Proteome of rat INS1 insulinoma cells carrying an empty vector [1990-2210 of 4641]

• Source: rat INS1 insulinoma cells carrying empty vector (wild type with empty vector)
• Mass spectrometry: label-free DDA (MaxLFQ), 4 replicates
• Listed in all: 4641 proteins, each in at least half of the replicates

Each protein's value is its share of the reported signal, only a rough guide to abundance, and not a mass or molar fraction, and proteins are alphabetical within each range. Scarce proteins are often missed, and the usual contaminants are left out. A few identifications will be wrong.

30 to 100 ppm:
• A0A1B0GWV4
• AABR07021955.1
• Aagab
• Abcb9
• Acsl4
• Acsl6
• Acyp1
• Add1
• Adi1
• Agl
• Akap13
• Alad
• Amph
• Anapc1
• Ankh
• Ap1m2
• Ap3b2
• Arfgap3
• Armcx3
• Baiap2
• Bckdk
• Bri3bp
• Brk1
• Brox
• Cab39
• Cc2d1b
• Ccdc124
• Ccdc22
• Cd1d
• Cdk11b
• Cdv3
• Celf2
• Cep170
• Clpb
• Cltrn
• Cmas
• Cnot9
• Cops8
• Cpsf2
• Cpsf7
• Cryzl1
• Ctcf
• Czib
• Dhcr7
• Dhx36
• Dnajc11
• Dnajc2
• Dnajc28
• Dnajc3
• Dock7
• Dynlt1
• Ech1
• Echs1
• Eci2
• Efl1
• Eif2b5
• Eif4ebp2
• Elp3
• Enoph1
• Ensa
• Entr1
• Eny2
• Erlin1
• Esyt2
• Exoc8
• Exosc10
• Faf1
• Fam234b
• Fam98a
• Fto
• Ftsj3
• Fxn
• Gabarapl2
• Get4
• Gfus
• Gnai3
• Gnl1
• Golga3
• Gosr2
• Gpt2
• Grb7
• Grwd1
• Gtf2e2
• Gyg1
• H3-3b
• Hagh
• Hspbp1
• Ica1
• Ifi47
• Ipo11
• Ipo8
• Iscu
• Itm2b
• Kif21a
• Kif3a
• Kifbp
• Kpna3
• Kras
• Krr1
• Lactb2
• Lamtor5
• Larp4
• LOC501282
• Lsm14a
• Lsm4
• Luc7l
• Lypla1
• Madd
• Mat2b
• Mepce
• Mfn2
• Morf4l1
• Mpp2
• Mrpl37
• Mrpl38
• Mrpl46
• Mrps22
• Mst1r
• Mt-atp8
• Mtap
• Mtx2
• Myh10
• Myo6
• Nabp2
• Ncstn
• Ndufb11
• Ndufb6
• Ndufb7
• Ndufs5
• Nifk
• Nob1
• Nsdhl
• Nubp2
• Nudt2
• Nup107
• Nup43
• Nup58
• Nup85
• Nxf1
• Oxsr1
• Pcbp3
• Pdcl3
• Pdf
• Pfdn4
• Phactr4
• Pick1
• Pnkp
• Pnma8b
• Pola2
• Polr2e
• Ppie
• Ppih
• Ppp1cb
• Ppp1r14b
• Prepl
• Prkab1
• Prp4k
• Psmg3
• Ptges2
• Ptp4a2
• Ptpn6
• Pum3
• Pus7
• Rab3c
• Rab5b
• Rabep1
• Rabl6
• Ranbp9
• Riox2
• Rock1
• Rrp7a
• Sacs
• Samhd1
• Sccpdh
• Scyl1
• Sec11a
• Sec24b
• Sec61gl2
• Sel1l
• Selenof
• Setdb1
• Sfxn3
• Sgpl1
• Skic3
• Slc2a2
• Slc7a2
• Sms
• Snx1
• Sorcs2
• Spcs3
• Srpk1
• Ssna1
• Ssr3
• Stag2
• Stxbp2
• Sumo1
• Sv2a
• Tbc1d13
• Tes
• Thoc1
• Tjp1
• Tm9sf2
• Tmem43
• Tmem87a
• Tmx2
• Tom1
• Tomm22
• Tpx2
• Trappc3
• Trmt1
• Txndc9
• Ube2g1
• Ufsp2
• Utrn
• Vac14
• Vcpip1
• Vps28
• Vps52
• Xpo5
• Xpot
• Zranb2